## Oxaliplatin versus untreated human SW620 colorectal cancer cells with OGT knockdown (1 to 291 of 873)

SW620 colorectal cancer cells had O-GlcNAc transferase (OGT) reduced by siRNA. OGT is the sole enzyme adding O-GlcNAc to nuclear and cytoplasmic proteins. The cells were then treated with the platinum drug oxaliplatin or left untreated, and whole-cell proteomes were compared. Oxaliplatin damages DNA and also disrupts ribosome biogenesis.

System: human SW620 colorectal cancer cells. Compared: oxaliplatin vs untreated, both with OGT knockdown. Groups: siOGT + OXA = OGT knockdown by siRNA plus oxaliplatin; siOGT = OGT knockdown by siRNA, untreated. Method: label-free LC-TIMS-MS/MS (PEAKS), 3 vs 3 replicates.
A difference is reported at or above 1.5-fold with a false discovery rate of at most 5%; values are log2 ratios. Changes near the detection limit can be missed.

Of 2467 proteins tested, 375 were higher and 498 lower in “siOGT + OXA” than in “siOGT”.

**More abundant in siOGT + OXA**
  THOC5 THO complex subunit 5 [+4.5, 3/3 agree]
  GOLGB1 Golgin subfamily B member 1 [+4.2, 3/3 agree]
  RBM12B RNA-binding protein 12B [+3.9, 3/3 agree]
  PPL Periplakin [+3.8, 3/3 agree]
  RBM27 RNA-binding protein 27 [+3.5, 3/3 agree]
  PRPF3 U4/U6 small nuclear ribonucleoprotein Prp3 [+3.4, 3/3 agree]
  RACGAP1 Rac GTPase-activating protein 1 [+3.4, 3/3 agree]
  RIDA 2-iminobutanoate/2-iminopropanoate deaminase [+3.2, 3/3 agree]
  RMDN3 Regulator of microtubule dynamics protein 3 [+3.2, 3/3 agree]
  HTRA2 Serine protease HTRA2, mitochondrial [+3.2, 3/3 agree]
  BCAT2 Branched-chain-amino-acid aminotransferase, mitochondrial [+3.1, 3/3 agree]
  TCF20 Transcription factor 20 [+3.1, 3/3 agree]
  HMGA1 High mobility group protein HMG-I/HMG-Y [+3.1, 3/3 agree]
  NUDT19 Acyl-coenzyme A diphosphatase NUDT19 [+3.1, 3/3 agree]
  MRPL48 Large ribosomal subunit protein mL48 [+3.1, 3/3 agree]
  HLA-C HLA class I histocompatibility antigen, C alpha chain [+2.9, 3/3 agree]
  ANLN Anillin [+2.8, 3/3 agree]
  KIF22 Kinesin-like protein KIF22 [+2.8, 3/3 agree]
  ACAD8 Isobutyryl-CoA dehydrogenase, mitochondrial [+2.7, 3/3 agree]
  RBM15 RNA-binding protein 15 [+2.7, 3/3 agree]
  WDR26 WD repeat-containing protein 26 [+2.7, 3/3 agree]
  CHDH Choline dehydrogenase, mitochondrial [+2.7, 3/3 agree]
  APOBEC3B DNA dC->dU-editing enzyme APOBEC-3B [+2.6, 3/3 agree]
  RNPS1 RNA-binding protein with serine-rich domain 1 [+2.6, 3/3 agree]
  RAD50 DNA repair protein RAD50 [+2.6, 3/3 agree]
  CYB5A Cytochrome b5 [+2.6, 3/3 agree]
  GLRX5 Glutaredoxin-related protein 5, mitochondrial [+2.6, 3/3 agree]
  CHCHD1 Small ribosomal subunit protein mS37 [+2.6, 3/3 agree]
  ZCCHC8 Zinc finger CCHC domain-containing protein 8 [+2.6, 3/3 agree]
  CRABP2 Cellular retinoic acid-binding protein 2 [+2.6, 3/3 agree]
  SDHB Succinate dehydrogenase [ubiquinone] iron-sulfur subunit, mitochondrial [+2.5, 3/3 agree]
  YTHDC1 YTH domain-containing protein 1 [+2.5, 3/3 agree]
  TMED2 Transmembrane emp24 domain-containing protein 2 [+2.5, 3/3 agree]
  CAVIN1 Caveolae-associated protein 1 [+2.5, 3/3 agree]
  MYDGF Myeloid-derived growth factor [+2.4, 3/3 agree]
  KIF23 Kinesin-like protein KIF23 [+2.4, 3/3 agree]
  ECE1 Endothelin-converting enzyme 1 [+2.4, 3/3 agree]
  GALNT2 Polypeptide N-acetylgalactosaminyltransferase 2 [+2.4, 3/3 agree]
  MGME1 Mitochondrial genome maintenance exonuclease 1 [+2.4, 3/3 agree]
  TPX2 Targeting protein for Xklp2 [+2.4, 3/3 agree]
  DIDO1 Death-inducer obliterator 1 [+2.3, 3/3 agree]
  DHRS7B Dehydrogenase/reductase SDR family member 7B [+2.3, 3/3 agree]
  APOO MICOS complex subunit MIC26 [+2.3, 3/3 agree]
  SCAF4 SR-related and CTD-associated factor 4 [+2.3, 3/3 agree]
  DPF2 Zinc finger protein ubi-d4 [+2.3, 3/3 agree]
  FANCI Fanconi anemia group I protein [+2.2, 3/3 agree]
  CDK11A Cyclin-dependent kinase 11A [+2.2, 3/3 agree]
  HEXB Beta-hexosaminidase subunit beta [+2.2, 3/3 agree]
  YLPM1 YLP motif-containing protein 1 [+2.2, 3/3 agree]
  STX5 Syntaxin-5 [+2.2, 3/3 agree]
  ALDH4A1 Delta-1-pyrroline-5-carboxylate dehydrogenase, mitochondrial [+2.2, 3/3 agree]
  GFER FAD-linked sulfhydryl oxidase ALR [+2.2, 3/3 agree]
  COX6B1 Cytochrome c oxidase subunit 6B1 [+2.1, 3/3 agree]
  FAF2 FAS-associated factor 2 [+2.1, 3/3 agree]
  MYL6B Myosin light chain 6B [+2.1, 3/3 agree]
  RBM17 Splicing factor 45 [+2.0, 3/3 agree]
  CYB5B Cytochrome b5 type B [+2.0, 3/3 agree]
  PDLIM1 PDZ and LIM domain protein 1 [+2.0, 3/3 agree]
  ZNF326 DBIRD complex subunit ZNF326 [+2.0, 3/3 agree]
  PLIN2 Perilipin-2 [+2.0, 3/3 agree]
  L2HGDH L-2-hydroxyglutarate dehydrogenase, mitochondrial [+2.0, 3/3 agree]
  CDCA5 Sororin [+2.0, 3/3 agree]
  LEMD3 Inner nuclear membrane protein Man1 [+2.0, 3/3 agree]
  CBX5 Chromobox protein homolog 5 [+2.0, 3/3 agree]
  IK Protein Red [+2.0, 3/3 agree]
  GBA1 Lysosomal acid glucosylceramidase [+2.0, 3/3 agree]
  STX7 Syntaxin-7 [+1.9, 3/3 agree]
  LIMA1 LIM domain and actin-binding protein 1 [+1.9, 3/3 agree]
  CKMT1A Creatine kinase U-type, mitochondrial [+1.9, 3/3 agree]
  KGD4 Alpha-ketoglutarate dehydrogenase component 4 [+1.9, 3/3 agree]
  PPA2 Inorganic pyrophosphatase 2, mitochondrial [+1.9, 3/3 agree]
  AHNAK Neuroblast differentiation-associated protein AHNAK [+1.9, 3/3 agree]
  RHBDD2 Rhomboid domain-containing protein 2 [+1.9, 3/3 agree]
  TM9SF2 Transmembrane 9 superfamily member 2 [+1.9, 3/3 agree]
  NDUFAB1 Acyl carrier protein, mitochondrial [+1.9, 3/3 agree]
  ACOT1 Acyl-coenzyme A thioesterase 1 [+1.9, 3/3 agree]
  SAP18 Histone deacetylase complex subunit SAP18 [+1.9, 3/3 agree]
  SLC27A4 Long-chain fatty acid transport protein 4 [+1.9, 3/3 agree]
  ATP5PF ATP synthase peripheral stalk subunit F6, mitochondrial [+1.8, 3/3 agree]
  GCSH Glycine cleavage system H protein, mitochondrial [+1.8, 3/3 agree]
  STRN Striatin [+1.8, 3/3 agree]
  PCYOX1 Prenylcysteine oxidase 1 [+1.8, 3/3 agree]
  POF1B Protein POF1B [+1.8, 3/3 agree]
  PPIF Peptidyl-prolyl cis-trans isomerase F, mitochondrial [+1.8, 3/3 agree]
  TXN2 Thioredoxin, mitochondrial [+1.8, 3/3 agree]
  TAF5 Transcription initiation factor TFIID subunit 5 [+1.8, 3/3 agree]
  SMC1A Structural maintenance of chromosomes protein 1A [+1.8, 3/3 agree]
  CALU Calumenin [+1.8, 3/3 agree]
  CHERP Calcium homeostasis endoplasmic reticulum protein [+1.8, 3/3 agree]
  MISP Mitotic interactor and substrate of PLK1 [+1.8, 3/3 agree]
  ACOT9 Acyl-coenzyme A thioesterase 9, mitochondrial [+1.7, 3/3 agree]
  ALYREF THO complex subunit 4 [+1.7, 3/3 agree]
  LMAN2 Vesicular integral-membrane protein VIP36 [+1.7, 3/3 agree]
  SPCS2 Signal peptidase complex subunit 2 [+1.7, 3/3 agree]
  DPM1 Dolichol-phosphate mannosyltransferase subunit 1 [+1.7, 3/3 agree]
  IDH3A Isocitrate dehydrogenase [NAD] subunit alpha, mitochondrial [+1.7, 3/3 agree]
  NDUFS2 NADH dehydrogenase [ubiquinone] iron-sulfur protein 2, mitochondrial [+1.7, 3/3 agree]

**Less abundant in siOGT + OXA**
  MYBBP1A Myb-binding protein 1A [-7.3, 3/3 agree]
  RSL1D1 Ribosomal L1 domain-containing protein 1 [-5.9, 3/3 agree]
  BOP1 Ribosome biogenesis protein BOP1 [-5.6, 3/3 agree]
  GNL3 Guanine nucleotide-binding protein-like 3 [-5.5, 3/3 agree]
  UTP14A U3 small nucleolar RNA-associated protein 14 homolog A [-5.1, 3/3 agree]
  RPL31 Large ribosomal subunit protein eL31 [-5.0, 2/2 agree]
  ACACA Acetyl-CoA carboxylase 1 [-5.0, 2/2 agree]
  MAK16 Protein MAK16 homolog [-4.9, 2/2 agree]
  IRF2BP2 Interferon regulatory factor 2-binding protein 2 [-4.3, 3/3 agree]
  RRM1 Ribonucleoside-diphosphate reductase large subunit [-4.3, 3/3 agree]
  GTPBP4 GTP-binding protein 4 [-4.1, 2/2 agree]
  UTP20 Small subunit processome component 20 homolog [-4.0, 2/2 agree]
  UBA6 Ubiquitin-like modifier-activating enzyme 6 [-3.7, 2/2 agree]
  NIBAN2 Protein Niban 2 [-3.7, 3/3 agree]
  NKD1 Protein naked cuticle homolog 1 [-3.7, 2/2 agree]
  PROX1 Prospero homeobox protein 1 [-3.7, 2/2 agree]
  NOL6 Nucleolar protein 6 [-3.6, 3/3 agree]
  MPHOSPH10 U3 small nucleolar ribonucleoprotein protein MPP10 [-3.6, 2/2 agree]
  DNAAF5 Dynein axonemal assembly factor 5 [-3.5, 2/2 agree]
  WDR74 WD repeat-containing protein 74 [-3.4, 3/3 agree]
  DOHH Deoxyhypusine hydroxylase [-3.3, 3/3 agree]
  RPL23A Large ribosomal subunit protein uL23 [-3.3, 3/3 agree]
  INF2 Inverted formin-2 [-3.2, 3/3 agree]
  RPL13 Large ribosomal subunit protein eL13 [-3.1, 3/3 agree]
  POLRMT DNA-directed RNA polymerase, mitochondrial [-3.1, 2/2 agree]
  CTBP1 C-terminal-binding protein 1 [-3.1, 3/3 agree]
  RPL27A Large ribosomal subunit protein uL15 [-3.0, 3/3 agree]
  EIF2A Eukaryotic translation initiation factor 2A [-3.0, 3/3 agree]
  NOP9 Nucleolar protein 9 [-2.9, 2/2 agree]
  ATXN10 Ataxin-10 [-2.9, 3/3 agree]
  RRP12 RRP12-like protein [-2.9, 3/3 agree]
  PLK1 Serine/threonine-protein kinase PLK1 [-2.9, 3/3 agree]
  DNMT1 DNA (cytosine-5)-methyltransferase 1 [-2.9, 3/3 agree]
  EIF2B4 Translation initiation factor eIF2B subunit delta [-2.9, 3/3 agree]
  TSR1 Pre-rRNA-processing protein TSR1 homolog [-2.9, 3/3 agree]
  QTRT2 Queuine tRNA-ribosyltransferase accessory subunit 2 [-2.9, 2/2 agree]
  PES1 Pescadillo homolog [-2.8, 3/3 agree]
  CD81 CD81 antigen [-2.8, 2/2 agree]
  PHAX Phosphorylated adapter RNA export protein [-2.8, 2/2 agree]
  DRG2 Developmentally-regulated GTP-binding protein 2 [-2.8, 3/3 agree]
  ADSS2 Adenylosuccinate synthetase isozyme 2 [-2.8, 3/3 agree]
  UBE2O (E3-independent) E2 ubiquitin-conjugating enzyme [-2.8, 2/2 agree]
  UTP18 U3 small nucleolar RNA-associated protein 18 homolog [-2.8, 3/3 agree]
  CLUH Clustered mitochondria protein homolog [-2.8, 3/3 agree]
  RIC8A Chaperone Ric-8A [-2.8, 2/2 agree]
  RPS13 Small ribosomal subunit protein uS15 [-2.7, 3/3 agree]
  PAIP1 Polyadenylate-binding protein-interacting protein 1 [-2.7, 2/2 agree]
  EIF3K Eukaryotic translation initiation factor 3 subunit K [-2.6, 3/3 agree]
  SRP54 Signal recognition particle subunit SRP54 [-2.6, 2/2 agree]
  MRTO4 mRNA turnover protein 4 homolog [-2.6, 3/3 agree]
  FAU Ubiquitin-like FUBI-ribosomal protein eS30 fusion protein [-2.6, 2/2 agree]
  EMG1 Ribosomal RNA small subunit methyltransferase NEP1 [-2.6, 3/3 agree]
  GMDS GDP-mannose 4,6 dehydratase [-2.6, 3/3 agree]
  AP3D1 AP-3 complex subunit delta-1 [-2.6, 3/3 agree]
  STX8 Syntaxin-8 [-2.6, 3/3 agree]
  PREP Prolyl endopeptidase [-2.6, 2/2 agree]
  POMP Proteasome maturation protein [-2.6, 2/2 agree]
  MZT2A Mitotic-spindle organizing protein 2A [-2.6, 2/2 agree]
  FASN Fatty acid synthase [-2.5, 3/3 agree]
  RPS18 Small ribosomal subunit protein uS13 [-2.5, 3/3 agree]
  CNBP CCHC-type zinc finger nucleic acid binding protein [-2.5, 3/3 agree]
  EIF2B1 Translation initiation factor eIF2B subunit alpha [-2.5, 3/3 agree]
  UROD Uroporphyrinogen decarboxylase [-2.5, 2/2 agree]
  FTSJ3 pre-rRNA 2'-O-ribose RNA methyltransferase FTSJ3 [-2.5, 3/3 agree]
  RPL28 Large ribosomal subunit protein eL28 [-2.5, 3/3 agree]
  RPS28 Small ribosomal subunit protein eS28 [-2.4, 3/3 agree]
  HSPA14 Heat shock 70 kDa protein 14 [-2.4, 3/3 agree]
  RPS26 Small ribosomal subunit protein eS26 [-2.4, 3/3 agree]
  ADSL Adenylosuccinate lyase [-2.4, 3/3 agree]
  TXLNG Gamma-taxilin [-2.4, 3/3 agree]
  PRMT3 Protein arginine N-methyltransferase 3 [-2.4, 2/2 agree]
  NCKAP1 Nck-associated protein 1 [-2.4, 3/3 agree]
  RPL35 Large ribosomal subunit protein uL29 [-2.3, 2/2 agree]
  NBN Nibrin [-2.3, 2/2 agree]
  PDCL3 Phosducin-like protein 3 [-2.3, 2/2 agree]
  TRMT112 Multifunctional methyltransferase subunit TRM112-like protein [-2.3, 3/3 agree]
  PPID Peptidyl-prolyl cis-trans isomerase D [-2.3, 3/3 agree]
  NSUN5 28S rRNA (cytosine-C(5))-methyltransferase [-2.3, 2/2 agree]
  UBQLN1 Ubiquilin-1 [-2.3, 3/3 agree]
  MRPL27 Large ribosomal subunit protein bL27m [-2.3, 3/3 agree]
  LLPH Protein LLP homolog [-2.2, 2/2 agree]
  RCL1 RNA 3'-terminal phosphate cyclase-like protein [-2.2, 2/2 agree]
  IPO11 Importin-11 [-2.2, 3/3 agree]
  SRPRA Signal recognition particle receptor subunit alpha [-2.2, 2/2 agree]
  DPEP1 Dipeptidase 1 [-2.2, 2/2 agree]
  RPS8 Small ribosomal subunit protein eS8 [-2.2, 3/3 agree]
  SNAP23 Synaptosomal-associated protein 23 [-2.2, 3/3 agree]
  RPL18A Large ribosomal subunit protein eL20 [-2.2, 3/3 agree]
  THOP1 Thimet oligopeptidase [-2.2, 3/3 agree]
  ETF1 Eukaryotic peptide chain release factor subunit 1 [-2.2, 3/3 agree]
  RPL10A Large ribosomal subunit protein uL1 [-2.2, 3/3 agree]
  RPS16 Small ribosomal subunit protein uS9 [-2.2, 3/3 agree]
  RPS15 Small ribosomal subunit protein uS19 [-2.2, 3/3 agree]
  MAGED2 Melanoma-associated antigen D2 [-2.2, 3/3 agree]
  RPL8 Large ribosomal subunit protein uL2 [-2.1, 3/3 agree]
  RPL10 Large ribosomal subunit protein uL16 [-2.1, 3/3 agree]
  RPL13A Large ribosomal subunit protein uL13 [-2.1, 3/3 agree]

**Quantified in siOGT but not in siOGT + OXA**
  RRS1 Ribosome biogenesis regulatory protein homolog [3/3 replicates]
  DDX56 Probable ATP-dependent RNA helicase DDX56 [3/3 replicates]
  BAIAP2 BAR/IMD domain-containing adapter protein 2 [3/3 replicates]
  PDCD11 Protein RRP5 homolog [3/3 replicates]
  EDF1 Endothelial differentiation-related factor 1 [3/3 replicates]
  RPL7L1 Ribosomal protein uL30-like [3/3 replicates]
  PUM3 Pumilio homolog 3 [3/3 replicates]
  DDX27 Probable ATP-dependent RNA helicase DDX27 [3/3 replicates]
  BMS1 Ribosome biogenesis protein BMS1 homolog [3/3 replicates]
  NOC4L Nucleolar complex protein 4 homolog [3/3 replicates]
  RPL36 Large ribosomal subunit protein eL36 [3/3 replicates]
  OGT UDP-N-acetylglucosamine--peptide N-acetylglucosaminyltransferase 110 kDa subunit [3/3 replicates]
  NOP16 Nucleolar protein 16 [3/3 replicates]
  BYSL Bystin [3/3 replicates]
  UCK2 Uridine-cytidine kinase 2 [3/3 replicates]
  TFB1M Dimethyladenosine transferase 1, mitochondrial [3/3 replicates]
  SLC12A7 Solute carrier family 12 member 7 [3/3 replicates]
  NIFK MKI67 FHA domain-interacting nucleolar phosphoprotein [3/3 replicates]
  UBE2I SUMO-conjugating enzyme UBC9 [3/3 replicates]
  MCMBP Mini-chromosome maintenance complex-binding protein [3/3 replicates]
  NRDC Nardilysin [3/3 replicates]
  DDX54 ATP-dependent RNA helicase DDX54 [3/3 replicates]
  LIG1 DNA ligase 1 [3/3 replicates]
  DNTTIP2 Deoxynucleotidyltransferase terminal-interacting protein 2 [3/3 replicates]
  BRAT1 Integrator complex assembly factor BRAT1 [3/3 replicates]
  SDHAF2 Succinate dehydrogenase assembly factor 2, mitochondrial [3/3 replicates]
  EBNA1BP2 Probable rRNA-processing protein EBP2 [3/3 replicates]
  DCAF13 DDB1- and CUL4-associated factor 13 [3/3 replicates]
  APP Amyloid-beta precursor protein [3/3 replicates]
  DDX10 Probable ATP-dependent RNA helicase DDX10 [3/3 replicates]
  RBM19 Probable RNA-binding protein 19 [3/3 replicates]
  SBNO1 Protein strawberry notch homolog 1 [3/3 replicates]
  DHX29 ATP-dependent RNA helicase DHX29 [3/3 replicates]
  IMP3 U3 small nucleolar ribonucleoprotein protein IMP3 [3/3 replicates]
  PRIM2 DNA primase large subunit [3/3 replicates]
  DDX24 ATP-dependent RNA helicase DDX24 [3/3 replicates]
  GNL2 Nucleolar GTP-binding protein 2 [3/3 replicates]
  DDX49 Probable ATP-dependent RNA helicase DDX49 [3/3 replicates]
  PCYT2 Ethanolamine-phosphate cytidylyltransferase [3/3 replicates]
  RPL29 Large ribosomal subunit protein eL29 [3/3 replicates]
  RPF1 Ribosome production factor 1 [3/3 replicates]
  PTK7 Inactive tyrosine-protein kinase 7 [3/3 replicates]
  AAMP Angio-associated migratory cell protein [3/3 replicates]
  PWP1 Periodic tryptophan protein 1 homolog [3/3 replicates]
  FPGS Folylpolyglutamate synthase, mitochondrial [3/3 replicates]
  AGAP3 Arf-GAP with GTPase, ANK repeat and PH domain-containing protein 3 [3/3 replicates]
  PNO1 RNA-binding protein PNO1 [3/3 replicates]
  TUBG1 Tubulin gamma-1 chain [3/3 replicates]
  GAK Cyclin-G-associated kinase [3/3 replicates]
  RRP1 Ribosomal RNA processing protein 1 homolog A [3/3 replicates]
  ETNK1 Ethanolamine kinase 1 [3/3 replicates]
  ASPSCR1 Tether containing UBX domain for GLUT4 [3/3 replicates]
  WWP2 NEDD4-like E3 ubiquitin-protein ligase WWP2 [3/3 replicates]
  MMUT Methylmalonyl-CoA mutase, mitochondrial [3/3 replicates]
  RTF2 Replication termination factor 2 [3/3 replicates]
  ARHGEF16 Rho guanine nucleotide exchange factor 16 [3/3 replicates]
  POLD2 DNA polymerase delta subunit 2 [3/3 replicates]
  ITPK1 Inositol-tetrakisphosphate 1-kinase [3/3 replicates]
  NAA50 N-alpha-acetyltransferase 50 [3/3 replicates]
  CDC123 Translation initiation factor eIF2 assembly protein [3/3 replicates]
  ANKRD17 Ankyrin repeat domain-containing protein 17 [3/3 replicates]
  NELFA Negative elongation factor A [3/3 replicates]
  PPP2R1B Serine/threonine-protein phosphatase 2A 65 kDa regulatory subunit A beta isoform [3/3 replicates]
  ARFRP1 ADP-ribosylation factor-related protein 1 [3/3 replicates]
  SKIC3 Superkiller complex protein 3 [3/3 replicates]
  GSK3B Glycogen synthase kinase-3 beta [3/3 replicates]
  CHD1 Chromodomain-helicase-DNA-binding protein 1 [3/3 replicates]
  EIF4A2 Eukaryotic initiation factor 4A-II [3/3 replicates]
  POLR1B DNA-directed RNA polymerase I subunit RPA2 [3/3 replicates]
  NOL7 U3 small nucleolar RNA-associated protein NOL7 [3/3 replicates]
  IMP4 U3 small nucleolar ribonucleoprotein protein IMP4 [3/3 replicates]
  KCNAB2 Voltage-gated potassium channel subunit beta-2 [3/3 replicates]
  SNTB1 Beta-1-syntrophin [3/3 replicates]
  STK38L Serine/threonine-protein kinase 38-like [3/3 replicates]
  RPF2 Ribosome production factor 2 homolog [3/3 replicates]
  DIP2B Disco-interacting protein 2 homolog B [3/3 replicates]
  IPO8 Importin-8 [3/3 replicates]
  HDGFL2 Hepatoma-derived growth factor-related protein 2 [3/3 replicates]
  METTL13 eEF1A lysine and N-terminal methyltransferase [3/3 replicates]
  PALD1 Paladin [3/3 replicates]
  EXOC2 Exocyst complex component 2 [3/3 replicates]
  WDR46 WD repeat-containing protein 46 [3/3 replicates]
  ARFGAP1 ADP-ribosylation factor GTPase-activating protein 1 [3/3 replicates]
  NLE1 Notchless protein homolog 1 [3/3 replicates]
  HECTD1 E3 ubiquitin-protein ligase HECTD1 [3/3 replicates]
  HDAC3 Histone deacetylase 3 [3/3 replicates]
  MPI Mannose-6-phosphate isomerase [3/3 replicates]
  ARHGEF2 Rho guanine nucleotide exchange factor 2 [3/3 replicates]
  UBQLN2 Ubiquilin-2 [3/3 replicates]
  REPS1 RalBP1-associated Eps domain-containing protein 1 [3/3 replicates]
  PARN Poly(A)-specific ribonuclease PARN [3/3 replicates]
  ARAP1 Arf-GAP with Rho-GAP domain, ANK repeat and PH domain-containing protein 1 [3/3 replicates]
  PPP6R1 Serine/threonine-protein phosphatase 6 regulatory subunit 1 [3/3 replicates]
  GNA11 Guanine nucleotide-binding protein subunit alpha-11 [3/3 replicates]
  ANKFY1 Rabankyrin-5 [3/3 replicates]
  RASA3 Ras GTPase-activating protein 3 [3/3 replicates]
  PCCA Propionyl-CoA carboxylase alpha chain, mitochondrial [3/3 replicates]

The largest decreases are nucleolar ribosome biogenesis factors such as MYBBP1A, RSL1D1, BOP1, GNL3, UTP14A and MAK16, and several others, including BMS1, PDCD11 and RRS1, were not detected after treatment. Rises include RNA-processing proteins (THOC5, PRPF3, RBM15), cytokinesis proteins (RACGAP1, ANLN) and APOBEC3B. Ribosomal proteins are broadly lower and mitochondrial proteins broadly higher under the drug.